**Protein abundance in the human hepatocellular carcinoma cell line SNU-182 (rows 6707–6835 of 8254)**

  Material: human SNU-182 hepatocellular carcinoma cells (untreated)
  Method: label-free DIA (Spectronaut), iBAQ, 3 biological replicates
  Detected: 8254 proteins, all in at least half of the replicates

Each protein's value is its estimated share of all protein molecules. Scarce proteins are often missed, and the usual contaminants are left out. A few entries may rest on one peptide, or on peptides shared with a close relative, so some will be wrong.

{"Gene name": "SNED1", "Description": "Sushi, nidogen and EGF-like domain-containing protein 1", "Abundance (ppm)": 1.1, "Found in": "3/3"}
{"Gene name": "DXO", "Description": "Decapping and exoribonuclease protein", "Abundance (ppm)": 1.1, "Found in": "3/3"}
{"Gene name": "EPHB3", "Description": "Ephrin type-B receptor 3", "Abundance (ppm)": 1.1, "Found in": "3/3"}
{"Gene name": "FPGT", "Description": "Fucose-1-phosphate guanylyltransferase", "Abundance (ppm)": 1.1, "Found in": "3/3"}
{"Gene name": "BBX", "Description": "HMG box transcription factor BBX", "Abundance (ppm)": 1.1, "Found in": "3/3"}
{"Gene name": "CD320", "Description": "CD320 antigen", "Abundance (ppm)": 1.1, "Found in": "3/3"}
{"Gene name": "ARHGAP10", "Description": "Rho GTPase-activating protein 10", "Abundance (ppm)": 1.1, "Found in": "3/3"}
{"Gene name": "ATAT1", "Description": "Alpha-tubulin N-acetyltransferase 1", "Abundance (ppm)": 1.1, "Found in": "3/3"}
{"Gene name": "GPS2", "Description": "G protein pathway suppressor 2", "Abundance (ppm)": 1.1, "Found in": "2/3"}
{"Gene name": "ENTPD5", "Description": "Nucleoside diphosphate phosphatase ENTPD5", "Abundance (ppm)": 1.1, "Found in": "3/3"}
{"Gene name": "ATP2B2", "Description": "Plasma membrane calcium-transporting ATPase 2", "Abundance (ppm)": 1.1, "Found in": "3/3"}
{"Gene name": "SDHAF3", "Description": "Succinate dehydrogenase assembly factor 3, mitochondrial", "Abundance (ppm)": 1.1, "Found in": "3/3"}
{"Gene name": "QSER1", "Description": "Glutamine and serine-rich protein 1", "Abundance (ppm)": 1.1, "Found in": "3/3"}
{"Gene name": "PHF1", "Description": "PHD finger protein 1", "Abundance (ppm)": 1.1, "Found in": "3/3"}
{"Gene name": "KCTD9", "Description": "BTB/POZ domain-containing protein KCTD9", "Abundance (ppm)": 1.1, "Found in": "2/3"}
{"Gene name": "ACAD11", "Description": "Acyl-CoA dehydrogenase family member 11", "Abundance (ppm)": 1.1, "Found in": "3/3"}
{"Gene name": "ARL4C", "Description": "ADP-ribosylation factor-like protein 4C", "Abundance (ppm)": 1.1, "Found in": "2/3"}
{"Gene name": "RNF141", "Description": "RING finger protein 141", "Abundance (ppm)": 1.1, "Found in": "3/3"}
{"Gene name": "ARHGEF5", "Description": "Rho guanine nucleotide exchange factor 5", "Abundance (ppm)": 1.1, "Found in": "3/3"}
{"Gene name": "CRCP", "Description": "DNA-directed RNA polymerase III subunit RPC9", "Abundance (ppm)": 1.1, "Found in": "3/3"}
{"Gene name": "ARID5B", "Description": "AT-rich interactive domain-containing protein 5B", "Abundance (ppm)": 1.1, "Found in": "3/3"}
{"Gene name": "TANGO6", "Description": "Transport and Golgi organization protein 6 homolog", "Abundance (ppm)": 1.1, "Found in": "3/3"}
{"Gene name": "RAD51C", "Description": "DNA repair protein RAD51 homolog 3", "Abundance (ppm)": 1.1, "Found in": "3/3"}
{"Gene name": "ARSA", "Description": "Arylsulfatase A", "Abundance (ppm)": 1.1, "Found in": "3/3"}
{"Gene name": "AMMECR1L", "Description": "AMMECR1-like protein", "Abundance (ppm)": 1.1, "Found in": "3/3"}
{"Gene name": "PLEKHM2", "Description": "Pleckstrin homology domain-containing family M member 2", "Abundance (ppm)": 1.1, "Found in": "3/3"}
{"Gene name": "SELENOK", "Description": "Selenoprotein K", "Abundance (ppm)": 1.1, "Found in": "3/3"}
{"Gene name": "PRR12", "Description": "Proline-rich protein 12", "Abundance (ppm)": 1, "Found in": "3/3"}
{"Gene name": "DPH3", "Description": "Diphthamide biosynthesis protein 3", "Abundance (ppm)": 1, "Found in": "3/3"}
{"Gene name": "CHKB", "Description": "Choline/ethanolamine kinase", "Abundance (ppm)": 1, "Found in": "3/3"}
{"Gene name": "SNAPC5", "Description": "snRNA-activating protein complex subunit 5", "Abundance (ppm)": 1, "Found in": "3/3"}
{"Gene name": "PIKFYVE", "Description": "1-phosphatidylinositol 3-phosphate 5-kinase", "Abundance (ppm)": 1, "Found in": "3/3"}
{"Gene name": "FBXW8", "Description": "F-box/WD repeat-containing protein 8", "Abundance (ppm)": 1, "Found in": "3/3"}
{"Gene name": "YAE1", "Description": "Protein YAE1 homolog", "Abundance (ppm)": 1, "Found in": "3/3"}
{"Gene name": "MCOLN1", "Description": "Mucolipin-1", "Abundance (ppm)": 1, "Found in": "3/3"}
{"Gene name": "DLG3", "Description": "Disks large homolog 3", "Abundance (ppm)": 1, "Found in": "3/3"}
{"Gene name": "ENTPD6", "Description": "Ectonucleoside triphosphate diphosphohydrolase 6", "Abundance (ppm)": 1, "Found in": "2/3"}
{"Gene name": "CROCC", "Description": "Rootletin", "Abundance (ppm)": 1, "Found in": "3/3"}
{"Gene name": "RGS3", "Description": "Regulator of G-protein signaling 3", "Abundance (ppm)": 1, "Found in": "3/3"}
{"Gene name": "MTHFR", "Description": "Methylenetetrahydrofolate reductase (NADPH)", "Abundance (ppm)": 1, "Found in": "3/3"}
{"Gene name": "SDK2", "Description": "Protein sidekick-2", "Abundance (ppm)": 1, "Found in": "2/3"}
{"Gene name": "MIS18A", "Description": "Protein Mis18-alpha", "Abundance (ppm)": 1, "Found in": "3/3"}
{"Gene name": "ZHX3", "Description": "Zinc fingers and homeoboxes protein 3", "Abundance (ppm)": 1, "Found in": "3/3"}
{"Gene name": "SEPSECS", "Description": "O-phosphoseryl-tRNA(Sec) selenium transferase", "Abundance (ppm)": 1, "Found in": "3/3"}
{"Gene name": "MYORG", "Description": "Myogenesis-regulating glycosidase", "Abundance (ppm)": 1, "Found in": "3/3"}
{"Gene name": "SPATA33", "Description": "Spermatogenesis-associated protein 33", "Abundance (ppm)": 1, "Found in": "3/3"}
{"Gene name": "MTRF1L", "Description": "Peptide chain release factor 1-like, mitochondrial", "Abundance (ppm)": 1, "Found in": "3/3"}
{"Gene name": "TTC17", "Description": "Tetratricopeptide repeat protein 17", "Abundance (ppm)": 1, "Found in": "3/3"}
{"Gene name": "RAD9A", "Description": "Cell cycle checkpoint control protein RAD9A", "Abundance (ppm)": 1, "Found in": "3/3"}
{"Gene name": "AMD1", "Description": "S-adenosylmethionine decarboxylase proenzyme", "Abundance (ppm)": 1, "Found in": "3/3"}
{"Gene name": "VCPKMT", "Description": "Protein N-lysine methyltransferase METTL21D", "Abundance (ppm)": 1, "Found in": "3/3"}
{"Gene name": "RASA2", "Description": "Ras GTPase-activating protein 2", "Abundance (ppm)": 1, "Found in": "3/3"}
{"Gene name": "FMN2", "Description": "Formin-2", "Abundance (ppm)": 1, "Found in": "3/3"}
{"Gene name": "SETDB1", "Description": "Histone-lysine N-methyltransferase SETDB1", "Abundance (ppm)": 1, "Found in": "3/3"}
{"Gene name": "TAOK3", "Description": "Serine/threonine-protein kinase TAO3", "Abundance (ppm)": 1, "Found in": "3/3"}
{"Gene name": "GPCPD1", "Description": "Glycerophosphocholine phosphodiesterase GPCPD1", "Abundance (ppm)": 1, "Found in": "3/3"}
{"Gene name": "TSSK4", "Description": "Testis-specific serine/threonine-protein kinase 4", "Abundance (ppm)": 1, "Found in": "3/3"}
{"Gene name": "C1orf174", "Description": "UPF0688 protein C1orf174", "Abundance (ppm)": 1, "Found in": "3/3"}
{"Gene name": "PPP6R2", "Description": "Serine/threonine-protein phosphatase 6 regulatory subunit 2", "Abundance (ppm)": 1, "Found in": "3/3"}
{"Gene name": "THBS4", "Description": "Thrombospondin-4", "Abundance (ppm)": 1, "Found in": "3/3"}
{"Gene name": "STK35", "Description": "Serine/threonine-protein kinase 35", "Abundance (ppm)": 1, "Found in": "3/3"}
{"Gene name": "PIAS3", "Description": "E3 SUMO-protein ligase PIAS3", "Abundance (ppm)": 1, "Found in": "3/3"}
{"Gene name": "KIF13A", "Description": "Kinesin-like protein KIF13A", "Abundance (ppm)": 1, "Found in": "3/3"}
{"Gene name": "PISD", "Description": "Phosphatidylserine decarboxylase proenzyme, mitochondrial", "Abundance (ppm)": 1, "Found in": "3/3"}
{"Gene name": "SDC1", "Description": "Syndecan-1", "Abundance (ppm)": 1, "Found in": "2/3"}
{"Gene name": "TEDC1", "Description": "Tubulin epsilon and delta complex protein 1", "Abundance (ppm)": 1, "Found in": "3/3"}
{"Gene name": "TCF7L2", "Description": "Transcription factor 7-like 2", "Abundance (ppm)": 1, "Found in": "3/3"}
{"Gene name": "B3GNTL1", "Description": "Queuosine-tRNA galactosyltransferase", "Abundance (ppm)": 1, "Found in": "3/3"}
{"Gene name": "F3", "Description": "Tissue factor", "Abundance (ppm)": 1, "Found in": "3/3"}
{"Gene name": "TMCC1", "Description": "Transmembrane and coiled-coil domains protein 1", "Abundance (ppm)": 0.99, "Found in": "3/3"}
{"Gene name": "AMDHD1", "Description": "Probable imidazolonepropionase", "Abundance (ppm)": 0.99, "Found in": "2/3"}
{"Gene name": "BRF1", "Description": "Transcription factor IIIB 90 kDa subunit", "Abundance (ppm)": 0.99, "Found in": "3/3"}
{"Gene name": "XIRP1", "Description": "Xin actin-binding repeat-containing protein 1", "Abundance (ppm)": 0.99, "Found in": "3/3"}
{"Gene name": "USF2", "Description": "Upstream stimulatory factor 2", "Abundance (ppm)": 0.99, "Found in": "3/3"}
{"Gene name": "SHROOM2", "Description": "Protein Shroom2", "Abundance (ppm)": 0.99, "Found in": "3/3"}
{"Gene name": "GEN1", "Description": "Flap endonuclease GEN homolog 1", "Abundance (ppm)": 0.99, "Found in": "3/3"}
{"Gene name": "TTC19", "Description": "Tetratricopeptide repeat protein 19, mitochondrial", "Abundance (ppm)": 0.98, "Found in": "3/3"}
{"Gene name": "ZNF318", "Description": "Zinc finger protein 318", "Abundance (ppm)": 0.98, "Found in": "3/3"}
{"Gene name": "SUPT20H", "Description": "Transcription factor SPT20 homolog", "Abundance (ppm)": 0.98, "Found in": "3/3"}
{"Gene name": "PCDH1", "Description": "Protocadherin-1", "Abundance (ppm)": 0.98, "Found in": "3/3"}
{"Gene name": "HDGFL3", "Description": "Hepatoma-derived growth factor-related protein 3", "Abundance (ppm)": 0.98, "Found in": "3/3"}
{"Gene name": "FBXL19", "Description": "F-box/LRR-repeat protein 19", "Abundance (ppm)": 0.98, "Found in": "3/3"}
{"Gene name": "RANGRF", "Description": "Ran guanine nucleotide release factor", "Abundance (ppm)": 0.98, "Found in": "2/3"}
{"Gene name": "TMEM38B", "Description": "Trimeric intracellular cation channel type B", "Abundance (ppm)": 0.98, "Found in": "3/3"}
{"Gene name": "RAPGEF6", "Description": "Rap guanine nucleotide exchange factor 6", "Abundance (ppm)": 0.98, "Found in": "3/3"}
{"Gene name": "ZNFX1", "Description": "NFX1-type zinc finger-containing protein 1", "Abundance (ppm)": 0.98, "Found in": "3/3"}
{"Gene name": "TWNK", "Description": "Twinkle mtDNA helicase", "Abundance (ppm)": 0.97, "Found in": "3/3"}
{"Gene name": "EEF2K", "Description": "Eukaryotic elongation factor 2 kinase", "Abundance (ppm)": 0.97, "Found in": "3/3"}
{"Gene name": "SLC25A29", "Description": "Mitochondrial basic amino acids transporter", "Abundance (ppm)": 0.97, "Found in": "3/3"}
{"Gene name": "ZFP64", "Description": "Zinc finger protein 64", "Abundance (ppm)": 0.97, "Found in": "3/3"}
{"Gene name": "HELZ", "Description": "Probable helicase with zinc finger domain", "Abundance (ppm)": 0.97, "Found in": "3/3"}
{"Gene name": "RELB", "Description": "Transcription factor RelB", "Abundance (ppm)": 0.97, "Found in": "3/3"}
{"Gene name": "CROT", "Description": "Peroxisomal carnitine O-octanoyltransferase", "Abundance (ppm)": 0.96, "Found in": "3/3"}
{"Gene name": "POLE", "Description": "DNA polymerase epsilon catalytic subunit A", "Abundance (ppm)": 0.96, "Found in": "3/3"}
{"Gene name": "B3GNT2", "Description": "N-acetyllactosaminide beta-1,3-N-acetylglucosaminyltransferase 2", "Abundance (ppm)": 0.96, "Found in": "3/3"}
{"Gene name": "ABCC3", "Description": "ATP-binding cassette sub-family C member 3", "Abundance (ppm)": 0.96, "Found in": "3/3"}
{"Gene name": "DPP4", "Description": "Dipeptidyl peptidase 4", "Abundance (ppm)": 0.96, "Found in": "3/3"}
{"Gene name": "IDUA", "Description": "Alpha-L-iduronidase", "Abundance (ppm)": 0.96, "Found in": "3/3"}
{"Gene name": "SLC27A2", "Description": "Long-chain fatty acid transport protein 2", "Abundance (ppm)": 0.96, "Found in": "3/3"}
{"Gene name": "RHBDD1", "Description": "Rhomboid-related protein 4", "Abundance (ppm)": 0.95, "Found in": "2/3"}
{"Gene name": "IFNGR1", "Description": "Interferon gamma receptor 1", "Abundance (ppm)": 0.95, "Found in": "3/3"}
{"Gene name": "FRY", "Description": "Protein furry homolog", "Abundance (ppm)": 0.95, "Found in": "3/3"}
{"Gene name": "SETDB2", "Description": "Histone-lysine N-methyltransferase SETDB2", "Abundance (ppm)": 0.95, "Found in": "2/3"}
{"Gene name": "MMRN2", "Description": "Multimerin-2", "Abundance (ppm)": 0.95, "Found in": "2/3"}
{"Gene name": "TFAP2A", "Description": "Transcription factor AP-2-alpha", "Abundance (ppm)": 0.94, "Found in": "3/3"}
{"Gene name": "C1GALT1C1", "Description": "C1GALT1-specific chaperone 1", "Abundance (ppm)": 0.94, "Found in": "3/3"}
{"Gene name": "SUV39H1", "Description": "Histone-lysine N-methyltransferase SUV39H1", "Abundance (ppm)": 0.94, "Found in": "3/3"}
{"Gene name": "CCNT2", "Description": "Cyclin-T2", "Abundance (ppm)": 0.94, "Found in": "3/3"}
{"Gene name": "BACH1", "Description": "Transcription regulator protein BACH1", "Abundance (ppm)": 0.94, "Found in": "3/3"}
{"Gene name": "ZBTB2", "Description": "Zinc finger and BTB domain-containing protein 2", "Abundance (ppm)": 0.94, "Found in": "3/3"}
{"Gene name": "CDR2", "Description": "Cerebellar degeneration-related protein 2", "Abundance (ppm)": 0.94, "Found in": "3/3"}
{"Gene name": "SRGAP1", "Description": "SLIT-ROBO Rho GTPase-activating protein 1", "Abundance (ppm)": 0.94, "Found in": "3/3"}
{"Gene name": "FANCL", "Description": "E3 ubiquitin-protein ligase FANCL", "Abundance (ppm)": 0.94, "Found in": "3/3"}
{"Gene name": "CHD7", "Description": "Chromodomain-helicase-DNA-binding protein 7", "Abundance (ppm)": 0.94, "Found in": "3/3"}
{"Gene name": "MCUB", "Description": "Calcium uniporter regulatory subunit MCUb, mitochondrial", "Abundance (ppm)": 0.94, "Found in": "3/3"}
{"Gene name": "TMEM259", "Description": "Membralin", "Abundance (ppm)": 0.94, "Found in": "3/3"}
{"Gene name": "NCOA4", "Description": "Nuclear receptor coactivator 4", "Abundance (ppm)": 0.94, "Found in": "3/3"}
{"Gene name": "SGPP1", "Description": "Sphingosine-1-phosphate phosphatase 1", "Abundance (ppm)": 0.94, "Found in": "3/3"}
{"Gene name": "LRCH3", "Description": "DISP complex protein LRCH3", "Abundance (ppm)": 0.93, "Found in": "3/3"}
{"Gene name": "HLA-H", "Description": "Putative HLA class I histocompatibility antigen, alpha chain H", "Abundance (ppm)": 0.93, "Found in": "3/3"}
{"Gene name": "SYTL2", "Description": "Synaptotagmin-like protein 2", "Abundance (ppm)": 0.93, "Found in": "3/3"}
{"Gene name": "UST", "Description": "Uronyl 2-sulfotransferase", "Abundance (ppm)": 0.93, "Found in": "3/3"}
{"Gene name": "FCSK", "Description": "L-fucose kinase", "Abundance (ppm)": 0.93, "Found in": "3/3"}
{"Gene name": "PPP1R37", "Description": "Protein phosphatase 1 regulatory subunit 37", "Abundance (ppm)": 0.93, "Found in": "3/3"}
{"Gene name": "SCYL3", "Description": "Protein-associating with the carboxyl-terminal domain of ezrin", "Abundance (ppm)": 0.93, "Found in": "3/3"}
{"Gene name": "HSD17B8", "Description": "(3R)-3-hydroxyacyl-CoA dehydrogenase", "Abundance (ppm)": 0.93, "Found in": "3/3"}
{"Gene name": "NPAT", "Description": "Protein NPAT", "Abundance (ppm)": 0.93, "Found in": "3/3"}
{"Gene name": "TSKU", "Description": "Tsukushi", "Abundance (ppm)": 0.93, "Found in": "2/3"}
{"Gene name": "FILIP1", "Description": "Filamin-A-interacting protein 1", "Abundance (ppm)": 0.92, "Found in": "3/3"}